# LOC100274379 Hydroxyproline-rich glycoprotein family protein, Zea mays

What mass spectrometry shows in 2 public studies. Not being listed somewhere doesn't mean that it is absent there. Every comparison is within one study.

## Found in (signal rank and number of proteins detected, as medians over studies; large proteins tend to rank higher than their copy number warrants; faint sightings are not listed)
- leaf	#42 of 1500 (1 study)
- root	#77 of 1000 (2 studies, 62 to 92)

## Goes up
- PEG osmotic stress vs control in tolerant line, in leaves of popcorn maize seedlings of the osmotic-tolerant inbred line 1824-2: 3.8x (n=3)
- PEG osmotic stress vs control in sensitive line, in leaves of popcorn maize seedlings of the osmotic-sensitive inbred line 1877-3: 12x (n=3)

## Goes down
- low nitrogen (10% N) vs high nitrogen (100% N), in roots of popcorn inbred line P2 (high nitrogen use efficiency) at V6 stage: 4.7x (n=3)
- low nitrogen (10% N) vs high nitrogen (100% N), in roots of popcorn inbred line L80 (low nitrogen use efficiency) at V6 stage: 4.3x (n=3)